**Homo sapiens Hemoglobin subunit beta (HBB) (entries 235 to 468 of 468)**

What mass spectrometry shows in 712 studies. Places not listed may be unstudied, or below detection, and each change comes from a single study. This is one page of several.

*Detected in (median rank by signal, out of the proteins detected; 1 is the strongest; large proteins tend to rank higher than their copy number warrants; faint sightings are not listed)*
platelet-rich fibrin	#43 of 180 (1 study)
urine	#85 of 670 (15 studies, middle half 58 to 150)
blood platelets	#190 of 3200 (3 studies, 58 to 250)
subplate	#100 of 830 (1 study)
saliva	#81 of 520 (13 studies, middle half 19 to 140)
aqueous humor	#96 of 700 (5 studies, 28 to 200)
intervertebral disc	#100 of 750 (2 studies, 9 to 190)
cerebrospinal fluid (Homo sapiens with Streptococcus pneumoniae)	#47 of 160 (1 study)
cerebrospinal fluid	#100 of 760 (26 studies, middle half 49 to 220)
acute myeloid leukemia cells	#260 of 4300 (1 study)
HepaRG cells	#180 of 2200 (1 study)
exhaled breath condensate (Homo sapiens with Mycobacterium tuberculosis)	#62 of 240 (1 study)
CD34+ bone marrow cells	#270 of 4100 (1 study)
synovial fluid	#74 of 310 (3 studies, 7 to 100)
CD34+ hematopoietic stem/progenitor cells	#410 of 7000 (1 study)
testis	#310 of 3900 (2 studies, 170 to 450)
skin epidermis	#80 of 240 (1 study)
skin dermal-epidermal junction	#180 of 920 (1 study)
jejunal enteroids	#500 of 6700 (1 study)
sperm	#300 of 2300 (5 studies, 67 to 2500)
skin mast cells	#340 of 2900 (1 study)
cord blood plasma	#79 of 150 (1 study)
chorionic villi	#220 of 1100 (2 studies, 55 to 380)
decidua	#300 of 1900 (1 study)
lens capsule	#180 of 680 (2 studies, 140 to 230)
ventricular zone	#380 of 2600 (1 study)
memory T cells	#560 of 5500 (1 study)
stool	#150 of 370 (1 study)
primary hepatocytes	#590 of 5400 (2 studies, 120 to 1000)
feces (microbial community with Homo sapiens)	#330 of 1600 (1 study)
umbilical artery	#190 of 500 (1 study)
prostate tumor xenograft	#350 of 1500 (1 study)
kidney perfusate	#170 of 310 (1 study)
buccal epithelial cells	#210 of 440 (1 study)
blood neutrophils	#620 of 3800 (7 studies, 63 to 1700)
peripheral blood mononuclear cells	#930 of 6100 (4 studies, 55 to 1600)
naive T cells	#880 of 5400 (1 study)
pancreatic ductal adenocarcinoma xenograft (Homo sapiens with Mus musculus)	#650 of 2800 (1 study)
cortical plate	#660 of 2600 (1 study)
neutrophils	#760 of 2800 (4 studies, 380 to 1500)
hepatocytes	#860 of 3500 (7 studies, 430 to 1300)
tear fluid	#710 of 2400 (5 studies, 120 to 1800)
tear fluid and conjunctival cells	#590 of 1100 (1 study)
CD4+CCR6+ T cells	#1500 of 5000 (1 study)
intervertebral disc (Homo sapiens with Mycobacterium tuberculosis)	#800 of 1400 (1 study)
hepatocyte spheroids	#1500 of 3700 (1 study)
monocytes	#2000 of 3900 (1 study)
CD3+ T cells	#2000 of 3100 (1 study)
CD4+ T cells	#5100 of 7700 (1 study)
municipal wastewater influent (microbial community with Homo sapiens)	#5900 of 9000 (1 study)

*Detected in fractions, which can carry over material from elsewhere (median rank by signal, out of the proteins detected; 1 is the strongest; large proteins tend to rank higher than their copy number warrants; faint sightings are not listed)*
lung, soluble fraction	#1 of 2300 (1 study)
breast adipose tissue, extracellular vesicles	#1 of 2300 (1 study)
frontal cortex, high-speed pellet	#1 of 1100 (1 study)
hemodialysis filter membrane eluate, eluate	#1 of 1000 (1 study)
liver, RIPA-soluble fraction	#2 of 2200 (1 study)
red blood cells, membrane vesicles	#1 of 410 (1 study)
liver, microsomes	#4 of 3800 (1 study)
blood, depleted of abundant proteins	#2 of 710 (1 study)
skin, cellular extract	#3 of 1500 (1 study)
aorta, whole extract	#3 of 1200 (1 study)
brain, total lysate	#3 of 1100 (1 study)
substantia nigra, neuromelanin granules	#4 of 1800 (1 study)
spinal cord, insoluble fraction	#3 of 690 (1 study)
liver, low-speed pellet	#7 of 3600 (1 study)
substantia nigra pars compacta, neuromelanin granules	#4 of 1200 (1 study)
glioblastoma CUSA fluid, <10 kDa fraction	#1 of 57 (1 study)
stromal vascular fraction, extracellular vesicles	#3 of 390 (1 study)
kidney machine perfusate, depleted of abundant proteins	#4 of 600 (1 study)
stomach, ultrafiltrate below 10 kDa	#7 of 1700 (1 study)
aorta, anion exchange late peak	#6 of 1200 (1 study)
musculoskeletal amyloidoma, Congo red-positive regions	#3 of 260 (1 study)
bronchoalveolar lavage fluid, depleted of abundant proteins	#8 of 1700 (1 study)
bone marrow, extracellular vesicles	#7 of 950 (1 study)
stomach, ultrafiltrate fraction (<10 kDa)	#5 of 410 (1 study)
red blood cells, membranes	#7 of 770 (2 studies, 1 to 13)
aorta, anion exchange early peak	#9 of 1200 (1 study)
adipocytes, extracellular vesicles	#8 of 920 (1 study)
wound fluid, peptides below 30 kDa	#3 of 110 (1 study)
aorta, heparin cation exchange peak	#14 of 1900 (1 study)
liver, RIPA-insoluble fraction	#14 of 1600 (1 study)
endometrial tumor, extracellular vesicles	#11 of 900 (1 study)
dermis, salt-extractable matrix	#10 of 640 (1 study)
aortic valve, extracellular vesicles	#13 of 900 (1 study)
wound fluid, peptide fraction (<30 kDa filtrate)	#13 of 840 (1 study)
ascites, soluble fraction	#9 of 380 (1 study)
atherosclerotic plaque, culture medium	#10 of 470 (1 study)
retina, extracellular vesicles	#17 of 1300 (1 study)
leukocyte- and platelet-rich fibrin, culture medium	#15 of 900 (1 study)
lung, insoluble fraction	#19 of 1400 (1 study)
skeletal muscle, mitochondria-enriched fraction	#17 of 1100 (1 study)
carotid atherosclerotic plaque, extracellular vesicles	#18 of 980 (2 studies, 9 to 28)
angular gyrus, Sarkosyl-soluble fraction	#45 of 4000 (1 study)
saliva, extracellular vesicles	#20 of 660 (3 studies, 19 to 28)
blood plasma, extracellular vesicles (Homo sapiens with Leishmania infantum)	#14 of 300 (1 study)
cingulate gyrus, sarkosyl-insoluble fraction	#27 of 1100 (1 study)
omentum, extracellular matrix	#23 of 730 (1 study)
Brodmann area 39 cortex, sarkosyl-insoluble fraction	#31 of 1200 (1 study)
blood serum, pH 7 aqueous phase fraction	#12 of 170 (1 study)
blood plasma, extracellular vesicles	#27 of 740 (15 studies, middle half 17 to 52)
cerebral cortex, synaptoneurosomes	#75 of 5400 (1 study)
brain tumor, extracellular matrix	#19 of 340 (1 study)
cerebral cortex, microvessels	#83 of 6100 (1 study)
platelet-rich fibrin bioink secretome, secretome	#13 of 130 (1 study)
pericardial fluid, depleted of abundant proteins	#24 of 380 (1 study)
appendix, lysosome-enriched fraction	#62 of 2100 (1 study)
blood serum, extracellular vesicles	#37 of 580 (2 studies, 22 to 52)
parietal cortex, extracellular matrix	#38 of 590 (1 study)
hippocampus, extracellular matrix	#35 of 500 (1 study)
frontal cortex, sarkosyl-insoluble fraction	#43 of 720 (1 study)
middle frontal gyrus, membranes	#75 of 1700 (1 study)
skin, amyloid fibril extract	#80 of 1900 (1 study)
aortic valve, core matrisome extract	#52 of 740 (1 study)
kidney tubulointerstitium, cellular fraction	#88 of 2000 (1 study)
cerebral cortex, synaptosomes	#59 of 840 (1 study)
cerebellum, extracellular matrix	#41 of 390 (1 study)
platelets, extracellular vesicles	#60 of 810 (1 study)
retinal pigment epithelium, mitochondria-enriched fraction	#140 of 4100 (1 study)
cerebral cortex, insoluble fraction	#75 of 1200 (1 study)
dermis, guanidine-extractable matrix	#26 of 140 (1 study)
subventricular zone, extracellular matrix	#63 of 700 (1 study)
blood serum, pH 3 aqueous phase fraction	#27 of 130 (1 study)
brain, sarkosyl-insoluble fraction	#120 of 2500 (1 study)
glomerulus, extracellular matrix-enriched fraction	#83 of 1100 (1 study)
cord blood plasma, depleted of abundant proteins	#32 of 140 (1 study)
urine, extracellular vesicles	#87 of 960 (10 studies, middle half 68 to 140)
salivary pellicle, pellicle	#60 of 430 (1 study)
ovary, extracellular matrix-enriched fraction	#44 of 220 (1 study)
prefrontal cortex, extracellular matrix	#57 of 350 (1 study)
blood plasma, HDL	#43 of 200 (1 study)
lung scaffold, decellularized extracellular matrix	#69 of 480 (1 study)
blood plasma, depleted of abundant proteins	#70 of 480 (26 studies, middle half 40 to 100)
metastatic melanoma tissue, extracellular vesicles	#260 of 6000 (1 study)
palmar fascia, culture medium	#40 of 140 (1 study)
ascites, extracellular vesicles	#140 of 1600 (2 studies, 5 to 270)
lung, extracellular matrix	#62 of 320 (1 study)
skin, soluble ECM extract	#92 of 700 (1 study)
frontal cortex, extracellular matrix	#100 of 900 (1 study)
blood serum, extracellular vesicles (Homo sapiens with Mycobacterium tuberculosis)	#69 of 390 (1 study)
blood serum, depleted of abundant proteins	#90 of 600 (12 studies, middle half 57 to 120)
liver, mitochondria	#81 of 480 (1 study)
breast, extracellular matrix	#110 of 540 (1 study)
cerebrospinal fluid, depleted of abundant proteins	#77 of 270 (1 study)
brain white matter, myelin	#320 of 4600 (1 study)
blood plasma, perchloric acid-soluble fraction	#120 of 660 (1 study)
brain microvessels, microvessels	#200 of 1600 (1 study)
blood plasma, depleted of abundant proteins (Homo sapiens with Salmonella enterica)	#100 of 350 (1 study)
cerebrospinal fluid, bead-enriched fraction	#180 of 880 (1 study)
aqueous humor, depleted of abundant proteins	#140 of 530 (1 study)
angular gyrus, sarkosyl-insoluble fraction	#550 of 7500 (1 study)
amniotic fluid, depleted of abundant proteins (Homo sapiens with Human cytomegalovirus)	#230 of 960 (1 study)
fetal cortex cerebroids, soluble ECM fraction	#500 of 2800 (1 study)
cerebral cortex, sarkosyl-insoluble fraction	#500 of 1800 (1 study)
plasma cells, cell surface	#730 of 3500 (1 study)
fetal cortex cerebroids, insoluble extracellular matrix fraction	#650 of 2500 (1 study)

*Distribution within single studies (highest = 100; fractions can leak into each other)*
Kupffer cells 100, hepatocytes 14
white adipose tissue 100, stromal vascular fraction 41, adipocytes 7
fractions of blood plasma: extracellular vesicles 100, whole 61, depleted of abundant proteins 1
red blood cells 100, reticulocytes 49, bone marrow reticulocytes 13
gastric tumor tissue immune cells 100, gastric tumor stroma 52, gastric tumor tissue 5
red blood cells 100, blood plasma 13, dermal interstitial fluid 4
fractions of aorta: whole extract 100, anion exchange late peak 43, anion exchange early peak 39
fractions of aorta: whole extract 100, anion exchange late peak 58, heparin cation exchange peak 38

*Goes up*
Top14 abundant-protein-depleted blood plasma from adult humans; COVID-19 pneumonia vs healthy donors: 5.4x (n=10)
blood plasma of children; MIS-C fully recovered vs MIS-C acute stage: 1.5x (n=8)
blood plasma fractions of elderly patients after depletion of abundant proteins; activated platelet-rich plasma vs platelet-poor plasma: 4.2x (n=32)
large extracellular vesicles isolated from blood plasma of healthy adults; 7 days storage vs immediate processing, citrate tube: 11x (n=3)
serum from mothers in a mother-infant cohort; 3 months postpartum vs third trimester of pregnancy: 1.6x (n=22)
serum from infants in a mother-infant cohort; 12 months of age vs 3 months of age: 1.6x (n=22)
serum of patients undergoing elective major surgery; end of surgery vs before surgery: 8.4x (n=20)
human carotid artery tissue; complicated lesion vs atheromatous plaque: 6.7x (n=5)
human carotid artery tissue; complicated lesion vs atheromatous plaque: 9.6x (n=5)
cerebrospinal fluid from human donors; 0.01% blood spike-in vs no blood: 9.3x (n=4)
cerebrospinal fluid from human donors; 0.1% blood spike-in vs no blood: 130x (n=4)
cerebrospinal fluid from human donors; 1% blood spike-in vs no blood: 1300x (n=4)
purified Chlamydia trachomatis L2 elementary bodies after incubation with human serum; normal human serum vs heat-inactivated human serum: 2.3x (n=3)
stool from people with a positive fecal immunochemical test; colorectal cancer vs no lesion: 4.3x (n=46)
infrarenal abdominal aorta tissue from human adults; aneurysm tissue without thrombus vs control aorta: 19x (n=5)
right ventricular myocardium of human hearts; HFrEF with right ventricular dysfunction vs non-failing donor hearts: 1.7x (n=10)
whole saliva of adults aged 35-44 years; periodontitis vs periodontally healthy: 2.7x (n=17)
whole saliva of adults aged 55-64 years; periodontitis vs periodontally healthy: 3.8x (n=15)
full-thickness skin biopsies from leg wounds of healthy older adults; 2 days after wounding vs 1 day after wounding: 4.5x (n=14)
full-thickness skin biopsies from leg wounds of healthy older adults; 7 days after wounding vs 1 day after wounding: 4.2x (n=14)
sonicate fluid from arthroplasty components removed at revision surgery from people; periprosthetic joint infection vs non-infectious arthroplasty failure: 1.6x (n=24)
laser-microdissected grey matter of temporal cortex from human post-mortem brain; semantic dementia vs non-demented controls: 1.6x (n=22)
tissue-engineered human veins; reconditioning with whole blood vs decellularized: 6.7x (n=15)

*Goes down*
adrenal gland tissue from children; adrenocortical tumour vs normal adrenal tissue: 3.8x (n=32)
blood plasma of children; MIS-C acute stage vs febrile viral infection: 1.9x (n=16)
plasma-derived extracellular vesicles from patients with visceral leishmaniasis; 1 month after liposomal amphotericin B treatment vs active disease before treatment: 4.5x (n=3, technical repeats)
plasma-derived extracellular vesicles from patients with visceral leishmaniasis; 3 months after liposomal amphotericin B treatment vs active disease before treatment: 6.9x (n=3, technical repeats)
circulating extracellular vesicles from blood plasma of preterm neonates vs circulating extracellular vesicles from blood plasma of term neonates; preterm vs term birth, on day 1 of life: 3.1x (n=5)
human bone marrow reticulocytes vs human circulating reticulocytes isolated from peripheral blood; bone marrow (immature) reticulocytes vs circulating reticulocytes: 3.9x (n=4)
surgically resected breast tissue from patients with triple-negative breast cancer; triple-negative breast tumor vs matched adjacent non-tumor tissue: 3x (n=9)
brain microvessels isolated from post-mortem human cortex; development group (neonates and infants) vs children and adults: 2x (n=10)
primary chronic lymphocytic leukemia B cells from peripheral blood of patients, cultured ex vivo; 48 h after BCR stimulation vs before stimulation: 2x (n=6)
formalin-fixed paraffin-embedded tissue from colorectal cancer patients; primary colorectal cancer tumour vs normal colon tissue: 1.6x (n=16)
colorectal adenocarcinoma tissue of colorectal cancer patients vs colonic mucosa of colorectal cancer patients; colorectal adenocarcinoma vs matched benign colonic mucosa: 2x (n=15)
microdissected parenchymal regions of pancreas from pancreatic ductal adenocarcinoma patients; neoplastic parenchyma vs histologically healthy acinar parenchyma: 2.3x (n=9)
formalin-fixed paraffin-embedded kidney transplant biopsies from patients; T-cell-mediated rejection vs stable graft function control: 3.2x (n=5, technical repeats)
formalin-fixed paraffin-embedded kidney transplant biopsies from patients; polyomavirus BK nephropathy vs stable graft function control: 4.1x (n=5, technical repeats)
liver tissue from patients with hepatocellular carcinoma; hepatocellular carcinoma tumor vs adjacent non-tumor tissue: 2.2x (n=124)
RIPA-soluble protein fraction of human liver tissue; severe alcohol-related hepatitis vs healthy liver: 4.5x (n=11)
RIPA-insoluble protein fraction of human liver tissue; severe alcohol-related hepatitis vs healthy liver: 2.8x (n=11)
RIPA-insoluble protein fraction of human liver tissue; severe alcohol-related hepatitis vs alcohol-related cirrhosis: 2.7x (n=11)
surgically resected lung tissue from lung adenocarcinoma patients; lung adenocarcinoma vs matched adjacent normal lung: 3.9x (n=22)
lung tissue of non-small cell lung cancer patients; lung tumor vs normal tumor-adjacent tissue: 2.6x (n=25)
prostate tissue from men after radical prostatectomy; prostate cancer (all five grades pooled) vs benign prostatic hyperplasia: 2.3x (n=5)
erythrocyte membrane vesicles extruded from ghosts of human donor erythrocytes; blood frozen at -80 °C for 21 days vs fresh, extruded vesicles: 6.8x (n=3)
erythrocyte membrane vesicles from human donor erythrocytes, purified by ultracentrifugation on a citrate cushion; blood frozen at -80 °C for 21 days vs fresh, ultracentrifuged vesicles: 3.5x (n=3)
saliva of adults with stage III grade C periodontitis; 1 month after non-surgical periodontal treatment vs before treatment: 2.4x (n=10)
saliva of adults with stage III grade C periodontitis; 6 months after non-surgical periodontal treatment vs before treatment: 1.9x (n=10)
skin biopsies of human volunteers and psoriasis patients; lesional vs normally looking skin of psoriasis patients: 1.9x (n=5)
sputum of adults and adolescents; primary ciliary dyskinesia vs cystic fibrosis before therapy: 4.9x (n=29)
decalcified lumbar vertebral cancellous bone from human cadavers; osteoblastic vs osteolytic prostate cancer bone metastasis: 1.7x (n=14)

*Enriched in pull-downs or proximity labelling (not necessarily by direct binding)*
streptavidin-bead pull-downs from pooled human blood plasma; OxPAPC liposome pull-down vs PAPC liposome pull-down, SDS eluate: 2.2x (n=3)

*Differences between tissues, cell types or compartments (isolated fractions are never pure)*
Homo sapiens; primary adipocytes vs stromal vascular fraction: 5.7x lower (n=7)
guanidine-HCl extracts of thoracic aortic aneurysm tissue from patients; anion exchange late peak vs protein extract: 2.2x lower (n=3)
guanidine-HCl extracts of thoracic aortic aneurysm tissue from patients; anion exchange early peak vs protein extract: 2.5x lower (n=3)
guanidine-HCl extracts of thoracic aortic aneurysm tissue from patients; heparin cation exchange peak vs protein extract: 2.6x lower (n=4)
extracellular vesicles isolated by density gradient from postmortem brain tissue of individuals with Alzheimer's disease; density fraction 4 (endo-lysosomal-enriched EVs) vs fraction 1 (plasma membrane-enriched EVs): 2.3x lower (n=8)
extracellular vesicles isolated by density gradient from postmortem brain tissue of individuals with Alzheimer's disease; density fraction 8 vs fraction 1: 3.6x lower (n=5)
archival FFPE triple-negative breast cancer tissue, laser-microdissected cellular neighborhoods; immune-enriched vs tumor-enriched cellular neighborhood: 7.6x higher (n=4)
Homo sapiens; artery vs adjacent parenchyma, non-demented control: 55x higher (n=4)
Homo sapiens; cultured fibroblasts vs cultured keratinocytes: quantified only in keratinocytes (n=5)
laser-capture microdissected formalin-fixed lung tissue from humans; epithelium overlying fibroblastic foci vs IPF alveoli: 2.5x lower (n=11)
laser-capture microdissected formalin-fixed lung tissue from humans; fibroblastic foci vs IPF alveoli: 3.2x lower (n=12)
Homo sapiens; tumor cell regions vs cancer-associated fibroblast regions: 9.6x lower (n=3)
Homo sapiens; stroma vs tumor epithelium: 2.3x higher (n=15)
Homo sapiens prefrontal cortex; large EVs vs small EVs, both from non-demented controls: 3.9x higher (n=3, technical repeats)
Homo sapiens; red blood cells vs dermal interstitial fluid: 15x higher (n=5)
Homo sapiens; tumor cell compartment vs stroma compartment, primary tumor: 3.6x lower (n=12)
Homo sapiens; subacromial bursa vs supraspinatus tendon: 4.4x higher (n=7)
Homo sapiens; visceral vs subcutaneous adipose tissue: 3.1x lower (n=32)

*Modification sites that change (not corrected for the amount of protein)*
K18 ubiquitylation (GlyGly on lysine) (P68871): left atrial appendage tissue of patients undergoing cardiac valve surgery; atrial fibrillation vs sinus rhythm: 1.7x lower (n=3)
K83 ubiquitylation (GlyGly on lysine) (P68871): left atrial appendage tissue of patients undergoing cardiac valve surgery; atrial fibrillation vs sinus rhythm: 2.9x lower (n=3)